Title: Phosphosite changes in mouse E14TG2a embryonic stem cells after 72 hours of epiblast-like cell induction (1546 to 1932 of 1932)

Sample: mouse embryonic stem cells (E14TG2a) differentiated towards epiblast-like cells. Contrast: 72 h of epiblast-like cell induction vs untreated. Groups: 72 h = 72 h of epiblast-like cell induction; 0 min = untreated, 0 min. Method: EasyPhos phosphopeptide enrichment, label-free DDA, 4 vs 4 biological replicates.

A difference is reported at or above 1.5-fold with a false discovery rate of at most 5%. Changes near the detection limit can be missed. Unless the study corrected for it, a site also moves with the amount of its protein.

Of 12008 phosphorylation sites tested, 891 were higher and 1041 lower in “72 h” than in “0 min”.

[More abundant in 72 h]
Gene	Residue	Accession	Factor
Lsr	S588 and/or S591	Q99KG5	2.5×
Pcm1	S1497	Q9R0L6	2.5×
Srpk1	T448	O70551	2.5×
Marveld2	S117 and/or S121	Q3UZP0	2.5×
Cnnm4	S661	Q69ZF7	2.5×
Sfmbt1	S772	Q9JMD1	2.5×
Map1b	S828	P14873	2.5×
Map1b	S829	P14873	2.5×
Foxn3	S97	Q499D0	2.5×
Map1b	S614	P14873	2.5×
Sh3bp5l	S30	Q99LH9	2.5×
Znf687	S104	Q9D2D7	2.5×
Rai14	S340	Q9EP71	2.5×
Farp1	S892	F8VPU2	2.5×
Eif4b	S93	Q8BGD9	2.5×
Bcl7c	S100	O08664	2.5×
Pds5a	S1300	Q6A026	2.5×
Gsk3b	Y216	Q9WV60	2.5×
Mki67	S1704	E9PVX6	2.5×
Znf687	S374	Q9D2D7	2.5×
Chd7	S2261	A2AJK6	2.5×
Chd7	S2264	A2AJK6	2.5×
Pcm1	S1492	Q9R0L6	2.5×
Trim56	S376	Q80VI1	2.5×
Cep170b	S490	Q80U49	2.5×
Zfp532	S346	S4R2I9	2.5×
Jmjd1c	S996	Q69ZK6	2.5×
Chaf1b	S456	Q9D0N7	2.5×
Polr3e	S161	Q9CZT4	2.5×
Basp1	S92	Q91XV3	2.5×
Tarbp2	S141	P97473	2.5×
Nup153	S339	E9Q3G8	2.5×
Eif3g	T41	Q9Z1D1	2.5×
Map1b	S1271 and/or T1277	P14873	2.4×
Ep400	T922	Q8CHI8	2.4×
Ranbp9	S412	P69566	2.4×
Myh10	S1937	Q61879	2.4×
Foxd3	T121	Q61060	2.4×
Znhit6	S39	Q3UFB2	2.4×
Parg	S293	O88622	2.4×
H3-3a	S32	P84244	2.4×
Foxk1	S414	P42128	2.4×
Kif23	S160	E9Q5G3	2.4×
Ahdc1	S46	Q6PAL7	2.4×
Scaf4	S1161	Q7TSH6	2.4×
Kif15	T1144	Q6P9L6	2.4×
Ddx20	S678	Q9JJY4	2.4×
Cdk12	S677	Q14AX6	2.4×
Fth1	S5	P09528	2.4×
Tp53bp1	S332	P70399	2.4×
Atxn2l	S633	Q7TQH0	2.4×
Chaf1b	S442	Q9D0N7	2.4×
Zmym2	S837	Q9CU65	2.4×
Gse1	S857	Q3U3C9	2.4×
Shroom2	S1165	A2ALU4	2.4×
Rims2	S1095	Q9EQZ7	2.4×
Pdxdc1	T687	Q99K01	2.4×
Cct6a	S205	P80317	2.4×
Ybx3	S33	Q9JKB3	2.4×
Ctnnd1	S899	P30999	2.4×
Ppp1r1a	S67	Q9ERT9	2.4×
Ei24	S326	Q61070	2.3×
Map1b	T2047	P14873	2.3×
Supv3l1	S725	Q80YD1	2.3×
Pdxdc1	T691	Q99K01	2.3×
Nufip1	S333	Q9QXX8	2.3×
Aak1	S668	Q3UHJ0	2.3×
Septin11	S9	Q8C1B7	2.3×
Ptbp1	S457	P17225	2.3×
Bop1	S11	P97452	2.3×
Nvl	S210	Q9DBY8	2.3×
Msh6	S227	P54276	2.3×
Znf687	S1211	Q9D2D7	2.3×
Arid1a	S703	A2BH40	2.3×
Slc4a7	S960	Q8BTY2	2.3×
Mcm3	S738	P25206	2.3×
Fam169a	S359	Q5XG69	2.3×
Myl12b	S20	Q3THE2	2.3×
Ahctf1	T1954	Q8CJF7	2.3×
Carmil1	S1295	Q6EDY6	2.3×
Hmga1	S36	P17095	2.3×
Srrm2	S1338	Q8BTI8	2.3×
Tjp1	T379	P39447	2.3×
Mki67	S2545	E9PVX6	2.3×
Usp42	S936	B2RQC2	2.3×
Phf6	S155	Q9D4J7	2.3×
Bcl7c	S97	O08664	2.3×
Clip1	S203	Q922J3	2.3×
Tp53bp1	S318	P70399	2.3×
Ptpn21	S377	Q62136	2.3×
Nup214	S639	Q80U93	2.3×
Sash1	S831	P59808	2.3×
Tp53bp1	S763	P70399	2.3×
Ube3a	S8	O08759	2.3×
Tgoln1	S210	Q62313	2.2×
Tcof1	T860	O08784	2.2×
Clip1	S199	Q922J3	2.2×
Mybbp1a	S1325	Q7TPV4	2.2×
Rrp12	S92	Q6P5B0	2.2×
Lrrc47	S430	Q505F5	2.2×
Grk6	S484	O70293	2.2×
Zfp532	S306	S4R2I9	2.2×
Kat7	S126	Q5SVQ0	2.2×
Znf653	S182	Q6YND2	2.2×
Pabpn1	S91	Q8CCS6	2.2×
Bcl7c	S106	O08664	2.2×
E2f8	S429	Q58FA4	2.2×
Ei24	S330	Q61070	2.2×
Bin1	S324	O08539	2.2×
Rabl6	T597	Q5U3K5	2.2×
Arhgef2	S955	Q60875	2.2×
Esf1	S688	Q3V1V3	2.1×
Pnn	S380	O35691	2.1×
Arid1a	S765	A2BH40	2.1×
Mepce	T188	Q8K3A9	2.1×
Foxk1	S406	P42128	2.1×
Sqstm1	T272	Q64337	2.1×
Akirin2	S18	B1AXD8	2.1×
Zfc3h1	S956	B2RT41	2.1×
Spag1	S739 and/or S740	Q80ZX8	2.1×
Mdc1	S1443	Q5PSV9	2.1×
Ankrd17	S2055	Q99NH0	2.1×
Ibtk	S1005	Q6ZPR6	2.1×
Grk6	T485	O70293	2.1×
Tp53bp1	S552	P70399	2.1×
Cert1	S132 and/or S135	Q9EQG9	2.1×
Anapc1	S355	P53995	2.1×
Rrp12	T94	Q6P5B0	2.1×
Dock5	S1832	B2RY04	2×
Znf609	S742	Q8BZ47	2×
Nvl	S214	Q9DBY8	2×
Atg2b	S1741	Q80XK6	2×
Dvl2	S620	Q60838	2×
Rrp12	S91	Q6P5B0	2×
U2af1	S61	Q9D883	2×
Znf609	T745	Q8BZ47	2×
Tsen15	S7	Q8R3W5	2×
Kif23	S860	E9Q5G3	2×
Cnksr3	S383	Q8BMA3	2×
Nmd3	T470	Q99L48	2×
Poc5	S50	Q9DBS8	2×
Sltm	S97	Q8CH25	2×
Tp53bp1	S268	P70399	2×
Atrx	S1979	Q61687	2×
Ankzf1	S435	Q80UU1	2×
Ankzf1	S429	Q80UU1	2×
Ankzf1	S427	Q80UU1	2×
Znf592	S146	Q8BHZ4	1.9×
Chaf1b	S436	Q9D0N7	1.9×
Maco1	S332	Q7TQE6	1.9×
Rabl6	S594	Q5U3K5	1.9×
Strbp	S466	Q91WM1	1.9×
Znf280c	S570	Q6P3Y5	1.9×
Arhgap11a	S655	Q80Y19	1.9×
Utp14a	S567	Q640M1	1.9×
Psen1	S367	P49769	1.9×
Nmd3	S468	Q99L48	1.9×
Afdn	S1182	Q9QZQ1	1.9×
Tmpo	S422	Q61033	1.9×
Pabir1	S140	Q9DB52	1.9×
Clspn	S26	Q80YR7	1.9×
Mki67	S1734	E9PVX6	1.9×
Nolc1	T551	E9Q5C9	1.9×
Wrnip1	S65	Q91XU0	1.9×
Smn1	S28	P97801	1.8×
Prrc2c	S1051	Q3TLH4	1.8×
Zc3h4	S1270	Q6ZPZ3	1.8×
Hmga1	T53	P17095	1.8×
Ncapd3	S1460 and/or S1466	Q6ZQK0	1.8×
Cdk12	S681	Q14AX6	1.7×
Fsaf1	S67	Q8CIL4	1.7×
Hjurp	S567	Q6PG16	1.7×
Ccdc88c	S227	Q6VGS5	1.7×
Ppfibp1	S435	Q8C8U0	1.7×
Chd8	S2070	Q09XV5	1.7×
Smn1	S25	P97801	1.7×

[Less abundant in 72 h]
Gene	Residue	Accession	Factor
Taf1	S1834	D3YZK4	2.5×
Trip12	T1410	G5E870	2.5×
Rfx7	S1177	F8VPJ6	2.5×
Brwd1	S1714 and/or S1716	Q921C3	2.5×
Dock4	S1824	P59764	2.5×
Zdhhc5	S380	Q8VDZ4	2.5×
Tle3	S267	Q08122	2.5×
Dot1l	Y459	Q6XZL8	2.5×
Arid1b	S1818	E9Q4N7	2.5×
Hacd3	S114	Q8K2C9	2.5×
Pkn1	S920	P70268	2.5×
Tle3	S263	Q08122	2.5×
Arhgef11	S251 and/or S255	E9Q0A3	2.5×
Prr11	S315	Q8BHE0	2.5×
Tanc1	S1436	Q0VGY8	2.5×
Arfgef2	S227	A2A5R2	2.5×
Cdc42bpa	S1638 and/or S1641	Q3UU96	2.5×
Inpp5d	T964	Q9ES52	2.5×
Aplf	S131	Q9D842	2.5×
Arvcf	T643	P98203	2.5×
Tex14	S1357 and/or S1358	Q7M6U3	2.5×
Tacc1	S401	Q6Y685	2.5×
Iws1	T672	Q8C1D8	2.5×
Foxk1	S243	P42128	2.4×
Myo18a	S1966	Q9JMH9	2.4×
Brd4	S1048	Q9ESU6	2.4×
Brwd1	S1718	Q921C3	2.4×
Atrx	T583	Q61687	2.4×
Helb	S402	Q6NVF4	2.4×
Trip12	S312	G5E870	2.4×
Cast	T479	P51125	2.4×
Tanc1	S1462	Q0VGY8	2.4×
Ankhd1	S97	E9PUR0	2.4×
Prr23a3	S240	Q9CWP9	2.4×
FAM120A	S433	Q6A0A9	2.4×
Terf2	S399	O35144	2.4×
Map4	S667	P27546	2.4×
Rbm7	S125	Q9CQT2	2.4×
Akap10	S52	O88845	2.4×
Fhod1	S527	Q6P9Q4	2.4×
Fcho2	S403	Q3UQN2	2.4×
Gatad2b	S136	Q8VHR5	2.4×
Tpd52	S223	Q62393	2.4×
Ssh1	S932	Q76I79	2.4×
Ticrr	S1180	Q8BQ33	2.4×
Rreb1	S1179 and/or S1180	Q3UH06	2.4×
Gtse1	T406	Q8R080	2.4×
Ncoa3	S544	O09000	2.4×
Snu13	S122	Q9D0T1	2.3×
Mllt10	S499	O54826	2.3×
Stk11ip	S388	Q3TAA7	2.3×
Gtse1	T465	Q8R080	2.3×
Brpf3	S19	B2KF05	2.3×
Brpf3	S17	B2KF05	2.3×
Arvcf	S205	P98203	2.3×
Irf2bp2	S169	E9Q1P8	2.3×
Akap17b	S671 and/or S678	A2A3V1	2.3×
Rreb1	S1667	Q3UH06	2.3×
Resf1	S1482	Q5DTW7	2.3×
Rbmxl2	S345	Q9DAE2	2.3×
Kmt2d	S2299	Q6PDK2	2.3×
Brwd1	S1682	Q921C3	2.3×
Ticrr	S599	Q8BQ33	2.3×
Terf2	S364	O35144	2.3×
Leo1	S10	Q5XJE5	2.3×
Arvcf	S345	P98203	2.3×
Crocc	S517	Q8CJ40	2.3×
Rybp	S127	Q8CCI5	2.3×
Atad2b	T1097	E9Q166	2.3×
Bard1	S378	O70445	2.3×
Znf740	S19	Q6NZQ6	2.3×
Patl1	S177	Q3TC46	2.3×
Map4k4	S549	P97820	2.3×
Hexim1	S103	Q8R409	2.3×
Brwd1	S1689	Q921C3	2.3×
Arhgap21	S1592	Q6DFV3	2.3×
Smarcad1	S79	Q04692	2.3×
Zfp600	S131	A2A7V0	2.3×
Sipa1l1	S1547	Q8C0T5	2.3×
Ubxn6	S36	Q99PL6	2.3×
Ranbp2	S2117	Q9ERU9	2.3×
Epn2	S173	Q8CHU3	2.3×
Brwd1	S1686	Q921C3	2.3×
Melk	S399	Q61846	2.3×
Jmy	S130	Q9QXM1	2.3×
Jmy	S134	Q9QXM1	2.3×
Rreb1	S1452	Q3UH06	2.2×
Rest	S848	Q8VIG1	2.2×
Mark2	S453	Q05512	2.2×
Phf11	S333	A6H5X4	2.2×
Ap3b2	S272	Q9JME5	2.2×
Ranbp2	S2113	Q9ERU9	2.2×
Dennd2b	S30	Q924W7	2.2×
Sp2	S78	Q9D2H6	2.2×
Pdxdc1	S722	Q99K01	2.2×
Arid3a	S89	Q62431	2.2×
Rbmxl2	S125	Q9DAE2	2.2×
Phf3	S281	B2RQG2	2.2×
Cast	T224	P51125	2.2×
Srrm2	S1400	Q8BTI8	2.2×
Mtmr3	S613	Q8K296	2.2×
Plekha7	S533	Q3UIL6	2.2×
Fzr1	S40	Q9R1K5	2.2×
Wdtc1	S662	Q80ZK9	2.2×
Tut1	S655	Q8R3F9	2.2×
Arid3a	S82	Q62431	2.2×
Gatad2b	T121	Q8VHR5	2.2×
Taf1	S1831	D3YZK4	2.2×
Ccny	S326	Q8BGU5	2.2×
Dab2ip	S702	Q3UHC7	2.2×
Klf3	S78	Q60980	2.2×
Wdr62	S32	Q3U3T8	2.2×
Fzr1	S36	Q9R1K5	2.2×
Mllt3	S484	A2AM29	2.2×
Pi4kb	S428	Q8BKC8	2.2×
Bclaf3	S205	A2AG58	2.2×
Map7	S183	O88735	2.1×
Apc	S1384	Q61315	2.1×
Fhod1	S524	Q6P9Q4	2.1×
Brd9	S103	Q3UQU0	2.1×
Wdr44	S50	Q6NVE8	2.1×
Usp34	S3443	Q6ZQ93	2.1×
Sntb2	S90	Q61235	2.1×
Bckdha	S344	P50136	2.1×
Ankhd1	S1678	E9PUR0	2.1×
Kiaa1328	S64 and/or S67	Q6NZK5	2.1×
Pdlim1	S144	O70400	2.1×
Edc4	S727	Q3UJB9	2.1×
Ppil4	S178	Q9CXG3	2.1×
Msl1	S127	Q6PDM1	2.1×
Myo18a	S2039	Q9JMH9	2.1×
Araf	S157	P04627	2.1×
Pcbp2	S185	Q61990	2.1×
Klf12	S202	O35738	2.1×
Mllt1	S347 and/or S349	Q9ERL0	2.1×
Srgap2	S983	Q91Z67	2.1×
Pdxdc1	S721	Q99K01	2.1×
Gigyf1	S413	Q99MR1	2.1×
Tab3	S389	Q571K4	2.1×
Arhgap17	S570	Q3UIA2	2.1×
Trip12	S1409	G5E870	2.1×
Anks1a	S903	P59672	2.1×
Ncor1	S2451	Q60974	2.1×
Brwd1	S1812	Q921C3	2.1×
Cdt1	T165	Q8R4E9	2.1×
Kdm3a	S325	Q6PCM1	2.1×
Smg9	S32	Q9DB90	2.1×
Sipa1l2	S1488	Q80TE4	2.1×
Myo18a	S2037	Q9JMH9	2.1×
Ncor1	S2449	Q60974	2.1×
Akap12	S489	Q9WTQ5	2.1×
Tiam1	S231	Q60610	2.1×
Rcor1	S254	Q8CFE3	2.1×
Mast2	S149	E9Q1Q1	2.1×
Arvcf	S269	P98203	2.1×
Apc	S1370	Q61315	2.1×
Uba2	S207	Q9Z1F9	2×
Mybl2	S411	P48972	2×
Rtn4	T430	Q99P72	2×
Ints1	S104	Q6P4S8	2×
Klf3	S71	Q60980	2×
Ablim1	S479	Q8K4G5	2×
Ranbp2	S788	Q9ERU9	2×
Csnk1d	S382	Q9DC28	2×
Sipa1l1	T1552	Q8C0T5	2×
Srrm2	S1399	Q8BTI8	2×
Crebbp	S120	P45481	2×
Nes	S977	Q6P5H2	2×
Gtse1	S398	Q8R080	2×
Fmn2	S489	Q9JL04	2×
Wnk1	S2024	P83741	2×
Prkar2a	S96	P12367	2×
Bcas3	S570	Q8CCN5	2×
Kdm6a	S829	O70546	2×
Dido1	S1336	Q8C9B9	2×
Gtse1	S720	Q8R080	2×
Plekha7	S904	Q3UIL6	2×
Brwd1	S1810	Q921C3	2×
Glyr1	S166	Q922P9	2×
Tmf1	S340	B9EKI3	2×
Ezh2	T487	Q61188	2×
Sipa1l2	S384	Q80TE4	2×
Dhx9	S136	O70133	1.9×
H1-2	S2	P15864	1.9×
Igf2bp2	S164	Q5SF07	1.9×
Dock6	S186 and/or S189	E9QPN7	1.9×
Arid1b	S1819	E9Q4N7	1.9×
Tmf1	S334	B9EKI3	1.9×
Gtse1	S726	Q8R080	1.9×
Pds5b	T1368	Q4VA53	1.9×
Phf3	S282	B2RQG2	1.9×
Map3k7	S412	Q62073	1.9×
Kif14	S333	L0N7N1	1.8×
Fam234b	S30 and/or S33	Q8BYI8	1.8×
Igf2bp3	S165	Q9CPN8	1.8×
Zfp213	S153	E9QAW0	1.8×
Mier3	S52	Q3UHF3	1.8×
Vps51	S18	Q3UVL4	1.8×
Mllt10	S688	O54826	1.8×
Kmt2d	S727	Q6PDK2	1.8×
Chd8	S2213	Q09XV5	1.8×
Sp1	S2	O89090	1.8×
Aak1	T604	Q3UHJ0	1.8×
Irf2bpl	S195	Q8K3X4	1.8×
Ints12	S127	Q9D168	1.8×
Lrba	S1219	Q9ESE1	1.8×
Akap8	T552	Q9DBR0	1.8×
Sde2	S269	Q8K1J5	1.7×
Pds5b	S1356	Q4VA53	1.7×
Rbm25	S698	B2RY56	1.7×
Zc3h13	S198	E9Q784	1.7×